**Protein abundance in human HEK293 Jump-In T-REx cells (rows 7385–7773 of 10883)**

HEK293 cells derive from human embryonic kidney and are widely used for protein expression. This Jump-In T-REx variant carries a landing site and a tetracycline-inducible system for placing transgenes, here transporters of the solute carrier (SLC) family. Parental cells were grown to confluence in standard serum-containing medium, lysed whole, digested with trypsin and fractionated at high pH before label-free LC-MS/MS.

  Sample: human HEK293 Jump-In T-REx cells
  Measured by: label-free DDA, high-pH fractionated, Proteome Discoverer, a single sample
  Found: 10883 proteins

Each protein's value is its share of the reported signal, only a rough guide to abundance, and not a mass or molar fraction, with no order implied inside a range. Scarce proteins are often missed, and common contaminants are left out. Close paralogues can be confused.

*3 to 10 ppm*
  ABCD4 – Lysosomal cobalamin transporter ABCD4
  ABTB3 – Ankyrin repeat- and BTB/POZ domain-containing protein 3
  ACADL – Long-chain specific acyl-CoA dehydrogenase, mitochondrial
  ACTN3 – Alpha-actinin-3
  ACY3 – N-acyl-aromatic-L-amino acid amidohydrolase (carboxylate-forming)
  ADPRH – ADP-ribosylhydrolase ARH1
  AEN – Apoptosis-enhancing nuclease
  AFAP1 – Actin filament-associated protein 1
  AFF1 – AF4/FMR2 family member 1
  AFMID – Kynurenine formamidase
  AGMAT – Guanidino acid hydrolase, mitochondrial
  AGPAT4 – 1-acyl-sn-glycerol-3-phosphate acyltransferase delta
  AHR – Aryl hydrocarbon receptor
  AKAP5 – A-kinase anchor protein 5
  ALG10 – Dol-P-Glc:Glc(2)Man(9)GlcNAc(2)-PP-Dol alpha-1,2-glucosyltransferase
  AMMECR1 – Nuclear protein AMMECR1
  AMMECR1L – AMMECR1-like protein
  ANGPTL2 – Angiopoietin-related protein 2
  ANKRD10 – Ankyrin repeat domain-containing protein 10
  ANOS1 – Anosmin-1
  AP5M1 – AP-5 complex subunit mu-1
  AP5S1 – AP-5 complex subunit sigma-1
  APBA2 – Amyloid-beta A4 precursor protein-binding family A member 2
  APLF – Aprataxin and PNK-like factor
  APOD – Apolipoprotein D
  ARFRP1 – ADP-ribosylation factor-related protein 1
  ARHGAP23 – Rho GTPase-activating protein 23
  ARHGEF39 – Rho guanine nucleotide exchange factor 39
  ARMCX5 – Armadillo repeat-containing X-linked protein 5
  ARSK – Arylsulfatase K
  ASNSD1 – Asparagine synthetase domain-containing protein 1
  ASTE1 – Single-strand DNA endonuclease ASTE1
  ATG4A – Cysteine protease ATG4A
  ATOX1 – Copper transport protein ATOX1
  ATP1A3 – Sodium/potassium-transporting ATPase subunit alpha-3
  ATP23 – Mitochondrial inner membrane protease ATP23 homolog
  ATRAID – All-trans retinoic acid-induced differentiation factor
  B4GALNT1 – Beta-1,4 N-acetylgalactosaminyltransferase 1
  B4GALT3 – Beta-1,4-galactosyltransferase 3
  BBC3 – Bcl-2-binding component 3, isoforms 1/2
  BBS1 – BBSome complex member BBS1
  BDH1 – D-beta-hydroxybutyrate dehydrogenase, mitochondrial
  BEND7 – BEN domain-containing protein 7
  BICRA – BRD4-interacting chromatin-remodeling complex-associated protein
  BIRC5 – Baculoviral IAP repeat-containing protein 5
  BMPR2 – Bone morphogenetic protein receptor type-2
  BNIP3L – BCL2/adenovirus E1B 19 kDa protein-interacting protein 3-like
  BOLA1 – BolA-like protein 1
  BOLA3 – BolA-like protein 3
  BRF2 – Transcription factor IIIB 50 kDa subunit
  BTBD1 – BTB/POZ domain-containing protein 1
  BTBD8 – BTB/POZ domain-containing protein 8
  BTG3 – Protein BTG3
  C15orf40 – UPF0235 protein C15orf40
  C16orf87 – UPF0547 protein C16orf87
  C1orf21 – Uncharacterized protein C1orf21
  C2CD3 – C2 domain-containing protein 3
  C6orf89 – Bombesin receptor-activated protein C6orf89
  CAMK2B – Calcium/calmodulin-dependent protein kinase type II subunit beta
  CAMTA2 – Calmodulin-binding transcription activator 2
  CCDC102A – Coiled-coil domain-containing protein 102A
  CCDC85B – Coiled-coil domain-containing protein 85B
  CCN2 – CCN family member 2
  CCNYL1 – Cyclin-Y-like protein 1
  CCSER2 – Serine-rich coiled-coil domain-containing protein 2
  CDC25B – M-phase inducer phosphatase 2
  CDCP1 – CUB domain-containing protein 1
  CDK14 – Cyclin-dependent kinase 14
  CENPI – Centromere protein I
  CEP20 – Centrosomal protein 20
  CFH – Complement factor H
  CHCHD7 – Coiled-coil-helix-coiled-coil-helix domain-containing protein 7
  CHD5 – Chromodomain-helicase-DNA-binding protein 5
  CHST11 – Carbohydrate sulfotransferase 11
  CLMP – CXADR-like membrane protein
  CLUAP1 – Clusterin-associated protein 1
  CMC1 – COX assembly mitochondrial protein homolog
  COA5 – Cytochrome c oxidase assembly factor 5
  COL1A2 – Collagen alpha-2(I) chain
  COPZ2 – Coatomer subunit zeta-2
  CORO2B – Coronin-2B
  COX16 – Cytochrome c oxidase assembly protein COX16 homolog, mitochondrial
  CPEB4 – Cytoplasmic polyadenylation element-binding protein 4
  CREB5 – Cyclic AMP-responsive element-binding protein 5
  CST3 – Cystatin-C
  CYHR1 – Cysteine and histidine-rich protein 1
  DCLRE1A – DNA cross-link repair 1A protein
  DDX12P – Putative ATP-dependent DNA helicase DDX12
  DEF6 – Differentially expressed in FDCP 6 homolog
  DENND1A – DENN domain-containing protein 1A
  DENND1B – DENN domain-containing protein 1B
  DENND5B – DENN domain-containing protein 5B
  DEPDC1 – DEP domain-containing protein 1A
  DGKE – Diacylglycerol kinase epsilon
  DMTN – Dematin
  DNAJC16 – DnaJ homolog subfamily C member 16
  DNAJC30 – DnaJ homolog subfamily C member 30, mitochondrial
  DTWD1 – tRNA-uridine aminocarboxypropyltransferase 1
  DYNC2LI1 – Cytoplasmic dynein 2 light intermediate chain 1
  E2F3 – Transcription factor E2F3
  EBF3 – Transcription factor COE3
  EHF – ETS homologous factor
  EID2 – EP300-interacting inhibitor of differentiation 2
  EIF5A2 – Eukaryotic translation initiation factor 5A-2
  ELOF1 – Transcription elongation factor 1 homolog
  EPB41L4B – Band 4.1-like protein 4B
  ETAA1 – Ewing's tumor-associated antigen 1
  EYA4 – Protein phosphatase EYA4
  FAM135A – Protein FAM135A
  FAM161A – Protein FAM161A
  FAM184A – Protein FAM184A
  FAM193B – Protein FAM193B
  FAM200A – Protein FAM200A
  FAM219A – Protein FAM219A
  FBXL4 – F-box/LRR-repeat protein 4
  FBXO21 – F-box only protein 21
  FEM1A – Protein fem-1 homolog A
  FEM1C – Protein fem-1 homolog C
  FHOD3 – FH1/FH2 domain-containing protein 3
  FLRT2 – Leucine-rich repeat transmembrane protein FLRT2
  FREM2 – FRAS1-related extracellular matrix protein 2
  FRRS1 – Ferric-chelate reductase 1
  GALNT10 – Polypeptide N-acetylgalactosaminyltransferase 10
  GALNT12 – Polypeptide N-acetylgalactosaminyltransferase 12
  GALNT14 – Polypeptide N-acetylgalactosaminyltransferase 14
  GALNT18 – Polypeptide N-acetylgalactosaminyltransferase 18
  GALNT4 – Polypeptide N-acetylgalactosaminyltransferase 4
  GALNT5 – Polypeptide N-acetylgalactosaminyltransferase 5
  GAPDHS – Glyceraldehyde-3-phosphate dehydrogenase, testis-specific
  GAS2L3 – GAS2-like protein 3
  GCA – Grancalcin
  GET1 – Guided entry of tail-anchored proteins factor 1
  GFOD1 – Glucose-fructose oxidoreductase domain-containing protein 1
  GGACT – Gamma-glutamylaminecyclotransferase
  GJB1 – Gap junction beta-1 protein
  GLCCI1 – Glucocorticoid-induced transcript 1 protein
  GPANK1 – G patch domain and ankyrin repeat-containing protein 1
  GPBP1 – Vasculin
  GPBP1L1 – Vasculin-like protein 1
  GPRIN3 – G protein-regulated inducer of neurite outgrowth 3
  GPS2 – G protein pathway suppressor 2
  GPSM2 – G-protein-signaling modulator 2
  GRHL1 – Grainyhead-like protein 1 homolog
  GRK5 – G protein-coupled receptor kinase 5
  GTF3A – Transcription factor IIIA
  GUCY1A2 – Guanylate cyclase soluble subunit alpha-2
  HECTD2 – Probable E3 ubiquitin-protein ligase HECTD2
  HENMT1 – Small RNA 2'-O-methyltransferase
  HLA-E – HLA class I histocompatibility antigen, alpha chain E
  HOXA13 – Homeobox protein Hox-A13
  HOXC9 – Homeobox protein Hox-C9
  HOXD13 – Homeobox protein Hox-D13
  HOXD8 – Homeobox protein Hox-D8
  HPS1 – BLOC-3 complex member HPS1
  HS6ST2 – Heparan-sulfate 6-O-sulfotransferase 2
  HSD17B14 – L-fucose dehydrogenase
  IFT80 – Intraflagellar transport protein 80 homolog
  IGFBP5 – Insulin-like growth factor-binding protein 5
  IL1RAP – Interleukin-1 receptor accessory protein
  INIP – SOSS complex subunit C
  INO80D – INO80 complex subunit D
  INPP4B – Inositol polyphosphate 4-phosphatase type II
  INVS – Inversin
  IQCE – IQ domain-containing protein E
  ISG20 – Interferon-stimulated gene 20 kDa protein
  ITFG1 – T-cell immunomodulatory protein
  ITGA8 – Integrin alpha-8
  ITGB1BP1 – Integrin beta-1-binding protein 1
  ITGB3 – Integrin beta-3
  ITM2B – Integral membrane protein 2B
  JAK2 – Tyrosine-protein kinase JAK2
  JARID2 – Protein Jumonji
  JRKL – Jerky protein homolog-like
  JUNB – Transcription factor JunB
  KCNN4 – Intermediate conductance calcium-activated potassium channel protein 4
  KIAA1549 – UPF0606 protein KIAA1549
  KIAA1958 – Uncharacterized protein KIAA1958
  KIF5A – Kinesin heavy chain isoform 5A
  KIFC3 – Kinesin-like protein KIFC3
  KLHL20 – Kelch-like protein 20
  KPNA5 – Importin subunit alpha-6
  LARP1B – La-related protein 1B
  LCOR – Ligand-dependent corepressor
  LDAH – Lipid droplet-associated hydrolase
  LENG1 – Leukocyte receptor cluster member 1
  LIFR – Leukemia inhibitory factor receptor
  LRP5 – Low-density lipoprotein receptor-related protein 5
  MAGED4 – Melanoma-associated antigen D4
  MALSU1 – Mitochondrial assembly of ribosomal large subunit protein 1
  MAP2K5 – Dual specificity mitogen-activated protein kinase kinase 5
  MAP9 – Microtubule-associated protein 9
  MCOLN1 – Mucolipin-1
  MDFIC – MyoD family inhibitor domain-containing protein
  MED11 – Mediator of RNA polymerase II transcription subunit 11
  MED19 – Mediator of RNA polymerase II transcription subunit 19
  MED7 – Mediator of RNA polymerase II transcription subunit 7
  MED9 – Mediator of RNA polymerase II transcription subunit 9
  MEF2D – Myocyte-specific enhancer factor 2D
  METTL18 – Histidine protein methyltransferase 1 homolog
  MEX3C – RNA-binding E3 ubiquitin-protein ligase MEX3C
  MICA – MHC class I polypeptide-related sequence A
  MKRN1 – E3 ubiquitin-protein ligase makorin-1
  MOB3A – MOB kinase activator 3A
  MPC1 – Mitochondrial pyruvate carrier 1
  MPLKIP – M-phase-specific PLK1-interacting protein
  MREG – Melanoregulin
  MRM1 – rRNA methyltransferase 1, mitochondrial
  MRNIP – MRN complex-interacting protein
  MROH1 – Maestro heat-like repeat-containing protein family member 1
  MROH6 – Maestro heat-like repeat-containing protein family member 6
  MSL3 – MSL complex subunit 3
  MSRB3 – Methionine-R-sulfoxide reductase B3
  MTG2 – Mitochondrial ribosome-associated GTPase 2
  MUTYH – Adenine DNA glycosylase
  MVB12B – Multivesicular body subunit 12B
  NDEL1 – Nuclear distribution protein nudE-like 1
  NDUFA11 – NADH dehydrogenase [ubiquinone] 1 alpha subcomplex subunit 11
  NELL2 – Protein kinase C-binding protein NELL2
  NFKBIA – NF-kappa-B inhibitor alpha
  NFKBIE – NF-kappa-B inhibitor epsilon
  NMRAL1 – NmrA-like family domain-containing protein 1
  NOCT – Nocturnin
  NPHP3 – Nephrocystin-3
  NPHP4 – Nephrocystin-4
  NPRL3 – GATOR1 complex protein NPRL3
  NR2F2 – COUP transcription factor 2
  ODAD2 – Outer dynein arm-docking complex subunit 2
  ODF2L – Protein BCAP
  ORAI1 – Calcium release-activated calcium channel protein 1
  OSBPL7 – Oxysterol-binding protein-related protein 7
  OVOL2 – Transcription factor Ovo-like 2
  PANK1 – Pantothenate kinase 1
  PARD6G – Partitioning defective 6 homolog gamma
  PCDHGC3 – Protocadherin gamma-C3
  PDP2 – [Pyruvate dehydrogenase [acetyl-transferring]]-phosphatase 2, mitochondrial
  PEX11A – Peroxisomal membrane protein 11A
  PIAS3 – E3 SUMO-protein ligase PIAS3
  PIGW – Glucosaminyl-phosphatidylinositol-acyltransferase PIGW
  PITPNM3 – Membrane-associated phosphatidylinositol transfer protein 3
  PLCE1 – 1-phosphatidylinositol 4,5-bisphosphate phosphodiesterase epsilon-1
  PLEKHO2 – Pleckstrin homology domain-containing family O member 2
  PLPP1 – Phospholipid phosphatase 1
  POLM – DNA-directed DNA/RNA polymerase mu
  POLR1H – DNA-directed RNA polymerase I subunit RPA12
  POLR3K – DNA-directed RNA polymerase III subunit RPC10
  POT1 – Protection of telomeres protein 1
  PPM1D – Protein phosphatase 1D
  PPRC1 – Peroxisome proliferator-activated receptor gamma coactivator-related protein 1
  PRDM15 – PR domain zinc finger protein 15
  PRELID3B – PRELI domain containing protein 3B
  PRKCE – Protein kinase C epsilon type
  PRKCH – Protein kinase C eta type
  PRR5L – Proline-rich protein 5-like
  PRXL2B – Prostamide/prostaglandin F synthase
  PTCD2 – Pentatricopeptide repeat-containing protein 2, mitochondrial
  PTK6 – Protein-tyrosine kinase 6
  PTOV1 – Prostate tumor-overexpressed gene 1 protein
  PTPRE – Receptor-type tyrosine-protein phosphatase epsilon
  RAB11FIP4 – Rab11 family-interacting protein 4
  RAB17 – Ras-related protein Rab-17
  RAB22A – Ras-related protein Rab-22A
  RAB3A – Ras-related protein Rab-3A
  RANBP17 – Ran-binding protein 17
  RELB – Transcription factor RelB
  RFXAP – Regulatory factor X-associated protein
  RGL2 – Ral guanine nucleotide dissociation stimulator-like 2
  RGP1 – RAB6A-GEF complex partner protein 2
  RGPD5 – RANBP2-like and GRIP domain-containing protein 5/6
  RIMS3 – Regulating synaptic membrane exocytosis protein 3
  RNF122 – RING finger protein 122
  RNF168 – E3 ubiquitin-protein ligase RNF168
  RNF216 – E3 ubiquitin-protein ligase RNF216
  RNPEPL1 – Aminopeptidase RNPEPL1
  RUNX1 – Runt-related transcription factor 1
  RUSC2 – AP-4 complex accessory subunit RUSC2
  RWDD2A – RWD domain-containing protein 2A
  RXRA – Retinoic acid receptor RXR-alpha
  SARDH – Sarcosine dehydrogenase, mitochondrial
  SEMA3C – Semaphorin-3C
  SEMA6A – Semaphorin-6A
  SEPSECS – O-phosphoseryl-tRNA(Sec) selenium transferase
  SERINC1 – Serine incorporator 1
  SERINC3 – Serine incorporator 3
  SERPINB2 – Plasminogen activator inhibitor 2
  SERPINE1 – Plasminogen activator inhibitor 1
  SFR1 – Swi5-dependent recombination DNA repair protein 1 homolog
  SFXN5 – Sideroflexin-5
  SGMS1 – Phosphatidylcholine:ceramide cholinephosphotransferase 1
  SH3PXD2A – SH3 and PX domain-containing protein 2A
  SIRT3 – NAD-dependent protein deacetylase sirtuin-3, mitochondrial
  SLC11A2 – Natural resistance-associated macrophage protein 2
  SLC16A3 – Monocarboxylate transporter 4
  SLC20A2 – Sodium-dependent phosphate transporter 2
  SLC2A3 – Solute carrier family 2, facilitated glucose transporter member 3
  SLC35B3 – Adenosine 3'-phospho 5'-phosphosulfate transporter 2
  SLC38A7 – Sodium-coupled neutral amino acid transporter 7
  SLC39A8 – Metal cation symporter ZIP8
  SLC44A2 – Choline transporter-like protein 2
  SLC46A1 – Proton-coupled folate transporter
  SLCO4A1 – Solute carrier organic anion transporter family member 4A1
  SLX4 – Structure-specific endonuclease subunit SLX4
  SMIM13 – Small integral membrane protein 13
  SMIM26 – Small integral membrane protein 26
  SMIM8 – Small integral membrane protein 8
  SNRNP48 – U11/U12 small nuclear ribonucleoprotein 48 kDa protein
  SNX16 – Sorting nexin-16
  SOX13 – Transcription factor SOX-13
  SP100 – Nuclear autoantigen Sp-100
  SP2 – Transcription factor Sp2
  SRCIN1 – SRC kinase signaling inhibitor 1
  STX2 – Syntaxin-2
  SULF2 – Extracellular sulfatase Sulf-2
  SULT1C2 – Sulfotransferase 1C2
  SUMF1 – Formylglycine-generating enzyme
  SUSD2 – Sushi domain-containing protein 2
  SUV39H1 – Histone-lysine N-methyltransferase SUV39H1
  TAB3 – TGF-beta-activated kinase 1 and MAP3K7-binding protein 3
  TAF11 – Transcription initiation factor TFIID subunit 11
  TAF1B – TATA box-binding protein-associated factor RNA polymerase I subunit B
  TBC1D30 – TBC1 domain family member 30
  TBX3 – T-box transcription factor TBX3
  TCEA3 – Transcription elongation factor A protein 3
  TCIRG1 – V-type proton ATPase 116 kDa subunit a 3
  TDG – G/T mismatch-specific thymine DNA glycosylase
  TECPR1 – Tectonin beta-propeller repeat-containing protein 1
  TESK2 – Dual specificity testis-specific protein kinase 2
  TFAP2C – Transcription factor AP-2 gamma
  TFE3 – Transcription factor E3
  TFPT – TCF3 fusion partner
  TGFB1I1 – Transforming growth factor beta-1-induced transcript 1 protein
  TGFBR3 – Transforming growth factor beta receptor type 3
  TIMM10B – Mitochondrial import inner membrane translocase subunit Tim10 B
  TIMM8A – Mitochondrial import inner membrane translocase subunit Tim8 A
  TLE4 – Transducin-like enhancer protein 4
  TM2D1 – TM2 domain-containing protein 1
  TMEM132E – Transmembrane protein 132E
  TMEM168 – Transmembrane protein 168
  TMEM179B – Transmembrane protein 179B
  TMEM39B – Transmembrane protein 39B
  TNFAIP1 – BTB/POZ domain-containing adapter for CUL3-mediated RhoA degradation protein 2
  TNKS2 – Poly [ADP-ribose] polymerase tankyrase-2
  TRAF3IP1 – TRAF3-interacting protein 1
  TRAIP – E3 ubiquitin-protein ligase TRAIP
  TRAM1 – Translocating chain-associated membrane protein 1
  TRDMT1 – tRNA (cytosine(38)-C(5))-methyltransferase
  TRIAP1 – TP53-regulated inhibitor of apoptosis 1
  TRIM22 – E3 ubiquitin-protein ligase TRIM22
  TUSC2 – Tumor suppressor candidate 2
  TVP23B – Golgi apparatus membrane protein TVP23 homolog B
  TXNL4B – Thioredoxin-like protein 4B
  TYW5 – tRNA wybutosine-synthesizing protein 5
  UBASH3B – Ubiquitin-associated and SH3 domain-containing protein B
  UBE2L6 – Ubiquitin/ISG15-conjugating enzyme E2 L6
  UBTD2 – Ubiquitin domain-containing protein 2
  ULBP2 – UL16-binding protein 2
  UNC5B – Netrin receptor UNC5B
  UQCC3 – Ubiquinol-cytochrome-c reductase complex assembly factor 3
  UQCR10 – Cytochrome b-c1 complex subunit 9
  USF1 – Upstream stimulatory factor 1
  USP38 – Ubiquitin carboxyl-terminal hydrolase 38
  UST – Uronyl 2-sulfotransferase
  VMA22 – Vacuolar ATPase assembly protein VMA22
  VSNL1 – Visinin-like protein 1
  VWA5A – von Willebrand factor A domain-containing protein 5A
  WASH2P – WAS protein family homolog 2
  WIPF1 – WAS/WASL-interacting protein family member 1
  WIPF3 – WAS/WASL-interacting protein family member 3
  WNK3 – Serine/threonine-protein kinase WNK3
  WNT6 – Protein Wnt-6
  WWP1 – NEDD4-like E3 ubiquitin-protein ligase WWP1
  YAE1 – Protein YAE1 homolog
  YIPF1 – Protein YIPF1
  ZBED1 – E3 SUMO-protein ligase ZBED1
  ZC3H12A – Endoribonuclease ZC3H12A
  ZCCHC14 – Zinc finger CCHC domain-containing protein 14
  ZDHHC18 – Palmitoyltransferase ZDHHC18
  ZFHX3 – Zinc finger homeobox protein 3
  ZFP82 – Zinc finger protein 82 homolog
  ZMYM6 – Zinc finger MYM-type protein 6
  ZNF114 – Zinc finger protein 114
  ZNF239 – Zinc finger protein 239
  ZNF275 – Zinc finger protein 275
  ZNF320 – Zinc finger protein 320
  ZNF397 – Zinc finger protein 397
  ZNF616 – Zinc finger protein 616
  ZNF865 – Zinc finger protein 865
  ZNRF2 – E3 ubiquitin-protein ligase ZNRF2
  ZSCAN12 – Zinc finger and SCAN domain-containing protein 12
  ZSCAN26 – Zinc finger and SCAN domain-containing protein 26